Title: A0A8D0N765, Tropomyosin alpha-1 chain, Sus scrofa

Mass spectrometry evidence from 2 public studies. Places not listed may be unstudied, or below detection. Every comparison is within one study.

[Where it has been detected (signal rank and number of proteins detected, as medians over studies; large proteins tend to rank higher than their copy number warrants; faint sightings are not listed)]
  heart	#13 of 1400 (1 study)
  vocal fold	#87 of 1600 (1 study)
  small intestine submucosa	#180 of 1300 (1 study)